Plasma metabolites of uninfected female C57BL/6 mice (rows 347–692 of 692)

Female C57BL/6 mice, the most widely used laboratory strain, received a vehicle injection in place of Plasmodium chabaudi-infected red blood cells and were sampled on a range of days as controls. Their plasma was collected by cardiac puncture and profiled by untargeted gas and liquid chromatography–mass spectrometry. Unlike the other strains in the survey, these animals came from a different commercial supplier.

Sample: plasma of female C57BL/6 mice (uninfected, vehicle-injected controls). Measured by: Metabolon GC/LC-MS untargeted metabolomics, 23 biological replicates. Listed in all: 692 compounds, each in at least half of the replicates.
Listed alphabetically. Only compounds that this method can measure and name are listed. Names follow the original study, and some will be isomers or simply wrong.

Molecule,Found in
Hexanoylglycine,23/23
HexCer 18:1;O2/16:0,23/23
HexCer 18:1;O2/18:0,23/23
HexCer 18:1;O2/24:1 (tentative),23/23
HexCer 38:1;O2 (tentative),23/23
HexCer 41:2;O2 (tentative),21/23
Hippuric acid,23/23
Histamine,23/23
Histidine,23/23
Homoarginine,21/23
Homocitrulline,23/23
Homostachydrine (tentative),23/23
Homovanillic acid sulfate,20/23
Hydantoin-5-propionic acid,18/23
Hydroquinone sulfate,22/23
Hydroxyasparagine (tentative),16/23
Hypotaurine,23/23
Imidazoleacetic acid,22/23
Imidazolelactic acid,23/23
Imidazolepropionic acid,23/23
Iminodiacetic acid,23/23
IMP,13/23
Indole-3-carboxaldehyde,23/23
Indole-3-carboxylic acid,23/23
Indoleacetic acid,23/23
Indoleacetylcarnitine (tentative),21/23
Indoleacetylglycine,23/23
Indoleacrylic acid,22/23
Indolelactic acid,23/23
Indolepropionic acid,23/23
Indolepropionylglycine,20/23
Indoxyl sulfate,23/23
Inosine,23/23
Isocaproylglycine,23/23
Isocitric lactone,23/23
Isoleucine,23/23
Isovaleric acid,23/23
Isovalerylglycine,23/23
Itaconic acid,23/23
Kynurenic acid,23/23
Kynurenine,23/23
Lactic acid,23/23
Leucine,23/23
Linoleic acid,23/23
Linoleoyl ethanolamide,23/23
LPC 16:0,23/23
LPC 16:0 (tentative),23/23
LPC 16:1 (tentative),23/23
LPC 18:0,23/23
LPC 18:1,23/23
LPC 18:2,23/23
LPC 18:3 (tentative),23/23
LPC 20:4 (tentative),23/23
LPC 24:0,23/23
LPC P-16:0 (tentative),23/23
LPE 16:0,23/23
LPE 18:0,23/23
LPE 18:0 (tentative),23/23
LPE 18:1,23/23
LPE 18:2 (tentative),23/23
LPE 20:4 (tentative),23/23
LPE P-16:0 (tentative),23/23
LPE P-18:0 (tentative),23/23
LPE P-18:1 (tentative),23/23
LPG 16:0 (tentative),23/23
LPG 18:1 (tentative),16/23
LPG 18:2 (tentative),23/23
LPI 16:0,22/23
LPI 18:0,23/23
LPI 18:1,20/23
LPI 18:2 (tentative),23/23
LPI 20:4 (tentative),23/23
Lysine,23/23
Malic acid,23/23
Malonic acid,21/23
Mannitol or Sorbitol,23/23
Mannose,23/23
Methionine,23/23
Methionine sulfone,23/23
Methionine sulfoxide,23/23
Methyl glucopyranoside,23/23
Methyl indole-3-acetate,23/23
Methylmalonic acid,20/23
Methylsuccinic acid,23/23
MG 16:0,20/23
MG 16:1 (tentative),22/23
MG 18:1,23/23
MG 18:2,23/23
MG 18:3,22/23
MG 20:2,16/23
MG 20:3,21/23
MG 20:4,21/23
MG 22:6,19/23
myo-Inositol,22/23
Myristic acid,23/23
"N,N,N-Trimethyl-5-aminovaleric acid",23/23
"N,N,N-Trimethyl-alanylproline betaine",23/23
N-Acetyl-1-methylhistidine (tentative),22/23
N-Acetyl-2-aminooctanoic acid (tentative),23/23
N-Acetyl-3-methylhistidine (tentative),16/23
N-Acetyl-beta-alanine,23/23
N-Acetylalanine,23/23
N-Acetylarginine,23/23
N-Acetylasparagine,23/23
N-Acetylaspartic acid,23/23
N-Acetylaspartylglutamic acid,22/23
N-Acetylcitrulline,23/23
N-Acetylglucosamine or N-Acetylgalactosamine,16/23
N-Acetylglutamic acid,23/23
N-Acetylglutamine,23/23
N-Acetylglycine,17/23
N-Acetylhistidine,23/23
N-Acetylhomocitrulline,23/23
N-Acetylisoleucine,23/23
N-Acetylisoputreanine (tentative),23/23
N-Acetylkynurenine,23/23
N-Acetylleucine,23/23
N-Acetylmethionine,23/23
N-Acetylneuraminic acid,23/23
N-Acetylphenylalanine,23/23
N-Acetylputrescine,23/23
N-Acetylserine,23/23
N-Acetyltaurine,23/23
N-Acetylthreonine,23/23
N-Acetyltryptophan,23/23
N-Acetyltyrosine,23/23
N-Acetylvaline,23/23
N-delta-Acetylornithine,23/23
N-Formylanthranilic acid,23/23
N-Formylmethionine,23/23
N-Glycolylneuraminic acid,15/23
N-Linoleoyltaurine (tentative),23/23
N-Methylpipecolic acid,22/23
N-Methylproline,23/23
N-Monomethylarginine,23/23
N-Octanoylglycine,23/23
N-Oleoyltaurine,23/23
N-Palmitoyltaurine,22/23
N-Stearoyltaurine,21/23
N1-Acetylspermidine,23/23
N1-Methyl-2-pyridone-5-carboxamide,23/23
"N2,N2-Dimethylguanosine",23/23
"N2,N5-Diacetylornithine",23/23
"N2,N6-Diacetyllysine",23/23
"N6,N6,N6-Trimethyllysine",23/23
"N6,N6-Dimethyllysine",23/23
N6-Acetyllysine,23/23
N6-Carbamoylthreonyladenosine,23/23
N6-Methyllysine,23/23
Nicotinamide,23/23
Nicotinamide N-oxide,22/23
Nicotinic acid riboside,22/23
Nonadecanedioic acid,21/23
Nonadecanoic acid,23/23
O-Sulfotyrosine,23/23
Octadecadienedioic acid (tentative),23/23
Octadecanedioic acid,23/23
Octadecenedioic acid (tentative),23/23
Oleic acid or Vaccenic acid,23/23
Oleoyl ethanolamide,23/23
Ophthalmic acid,22/23
Ornithine,23/23
Orotic acid,23/23
Orotidine,23/23
p-Cresol glucuronide (tentative),21/23
p-Cresol sulfate,23/23
Palmitic acid,23/23
Palmitoleic acid,23/23
Palmitoyl ethanolamide,23/23
Pantothenic acid,23/23
PC 14:0/16:0,23/23
PC 14:0/20:4 (tentative),23/23
PC 16:0/16:0,23/23
PC 16:0/16:1 (tentative),23/23
PC 16:0/18:0,23/23
PC 16:0/18:1,23/23
PC 16:0/18:2,23/23
PC 16:0/18:3 (tentative),23/23
PC 16:0/20:4,23/23
PC 16:0/22:6,23/23
PC 16:1/18:2 (tentative),23/23
PC 16:1/18:3 (tentative),23/23
PC 18:0/18:1,23/23
PC 18:0/18:2 (tentative),23/23
PC 18:0/20:4,23/23
PC 18:0/22:6,23/23
PC 18:1/18:2 (tentative),19/23
PC 18:1/22:6 (tentative),23/23
PC 18:2/18:2,23/23
PC 18:2/18:3 (tentative),23/23
PC 18:2/20:4 (tentative),23/23
PC P-16:0/16:0 (tentative),23/23
PC P-16:0/18:1 (tentative),23/23
PC P-16:0/18:2 (tentative),23/23
PC P-16:0/20:4 (tentative),23/23
PE 16:0/16:0 (tentative),20/23
PE 16:0/18:1,23/23
PE 16:0/18:2,23/23
PE 16:0/20:4 (tentative),23/23
PE 16:0/22:6 (tentative),23/23
PE 18:0/18:1,23/23
PE 18:0/18:2 (tentative),23/23
PE 18:0/20:4,23/23
PE 18:0/22:6 (tentative),23/23
PE 18:1/18:2 (tentative),23/23
PE 18:1/20:4 (tentative),23/23
PE 18:1/22:6 (tentative),23/23
PE 18:2/18:2 (tentative),22/23
PE 18:2/20:4 (tentative),23/23
PE P-16:0/18:1 (tentative),23/23
PE P-16:0/18:2 (tentative),18/23
PE P-16:0/20:4 (tentative),23/23
PE P-18:0/18:2 (tentative),23/23
PE P-18:0/20:4 (tentative),23/23
Pentadecanoic acid,23/23
Phenol glucuronide,21/23
Phenol sulfate,23/23
Phenylacetic acid,22/23
Phenylacetylcarnitine,12/23
Phenylacetylglycine,23/23
Phenylalanine,23/23
Phenyllactic acid,23/23
Phenylpropionylglycine,23/23
Phenylpyruvic acid,23/23
Phosphate,23/23
Phosphocholine,23/23
Phosphoethanolamine,23/23
PI 16:0/18:1 (tentative),22/23
PI 16:0/18:2,23/23
PI 16:0/20:4 (tentative),23/23
PI 18:0/18:2,23/23
PI 18:0/20:4,23/23
PI 18:1/20:4 (tentative),23/23
Picolinic acid,23/23
Pimelic acid,23/23
Pimeloylcarnitine or 3-Methyladipoylcarnitine,21/23
Pipecolic acid,23/23
Pro-Hyp-Pro,23/23
Proline,23/23
Propionylglycine,15/23
Pseudouridine,23/23
Putrescine,21/23
Pyridoxal,23/23
Pyridoxamine,23/23
Pyroglutamic acid,23/23
Pyroglutamine (tentative),21/23
Pyruvic acid,23/23
Quinic acid,17/23
Quinolinic acid,21/23
Retinal,21/23
Retinol,23/23
Ribitol,23/23
Riboflavin,23/23
Ribonic acid,23/23
Ribulonic acid or Xylulonic acid (tentative),21/23
S-Adenosylhomocysteine,22/23
S-Methylcysteine,23/23
S-Methylglutathione,22/23
S-Methylmethionine,23/23
S-Sulfocysteine,23/23
Salicylic acid,23/23
Salicyluric acid,21/23
Sarcosine,23/23
Sebacic acid,23/23
Serine,23/23
Serotonin,23/23
SM 18:0;O2/16:0 (tentative),23/23
SM 18:0;O2/22:0 (tentative),23/23
SM 18:1;O2/16:0;O (tentative),23/23
SM 18:1;O2/18:0,23/23
SM 18:1;O2/20:2 or SM 18:2;O2/20:1 or SM 16:1;O2/22:2 (tentative),17/23
SM 18:1;O2/22:0 (tentative),23/23
SM 18:1;O2/23:0 (tentative),23/23
SM 18:1;O2/24:0,23/23
SM 18:2;O2/18:1 (tentative),23/23
SM 18:2;O2/23:1 (tentative),23/23
SM 18:2;O2/24:2 (tentative),23/23
SM 32:1;O2 (tentative),23/23
SM 32:2;O2 (tentative),23/23
SM 33:1;O2 (tentative),23/23
SM 34:1;O2,23/23
SM 34:2;O2 (tentative),23/23
SM 35:1;O2,23/23
SM 36:0;O2 (tentative),23/23
SM 36:2;O2,23/23
SM 37:1;O2 (tentative),23/23
SM 38:1;O2 (tentative),23/23
SM 38:2;O2 (tentative),23/23
SM 39:1;O2 (tentative),23/23
SM 39:2;O2 (tentative),23/23
SM 40:2;O2 (tentative),23/23
SM 40:3;O2 (tentative),23/23
SM 41:2;O2 (tentative),23/23
SM 42:2;O2 (tentative),23/23
SM 42:3;O2 (tentative),23/23
SM 43:1;O2 (tentative),23/23
Spermidine,23/23
Sphingadienine,21/23
Sphinganine,23/23
Sphinganine 1-phosphate,23/23
Sphingosine,23/23
Sphingosine 1-phosphate,23/23
Stachydrine,23/23
Stearic acid,23/23
Stearidonic acid,23/23
Stearoyl ethanolamide,23/23
Suberic acid,21/23
Succinic acid,23/23
Succinylcarnitine,12/23
Sulfate (tentative),23/23
Taurine,23/23
Taurochenodeoxycholic acid,22/23
Taurocholic acid,23/23
Taurodeoxycholic acid,23/23
Taurohyodeoxycholic acid,23/23
Tauromuricholic acid,23/23
Tauroursodeoxycholic acid,23/23
Tetradecadienedioic acid (tentative),18/23
Tetradecanedioic acid,23/23
Thiamine,23/23
Thioproline,23/23
Threonic acid,23/23
Threonine,23/23
Thymidine,23/23
Thymine,22/23
Thyroxine,23/23
Tiglylcarnitine,18/23
Tiglylglycine,23/23
trans-2-Hexenoylglycine,13/23
trans-4-Hydroxyproline,23/23
Trigonelline,23/23
Trimethylamine N-oxide,23/23
Tryptophan,23/23
Tyrosine,23/23
Undecanedioic acid,13/23
Uracil,23/23
Urea,23/23
Uric acid,23/23
Uridine,23/23
Ursocholic acid,23/23
Ursodeoxycholic acid,21/23
Valerylglycine,23/23
Valine,23/23
Xanthosine,23/23
Xanthurenic acid,23/23
Xylose,22/23